## Cell wall protein (orf19.10993), Candida albicans

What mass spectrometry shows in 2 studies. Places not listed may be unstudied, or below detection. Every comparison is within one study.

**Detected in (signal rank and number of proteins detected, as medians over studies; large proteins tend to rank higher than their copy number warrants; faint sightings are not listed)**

  cultured cells [#1800 of 3300 (1 study)]
  bone marrow-derived macrophages (Mus musculus with Candida albicans) [#6000 of 9300 (1 study)]

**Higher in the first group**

  Lee medium vs YNB minimal medium — Candida albicans SC5314 cells — 5.8-fold (n=4)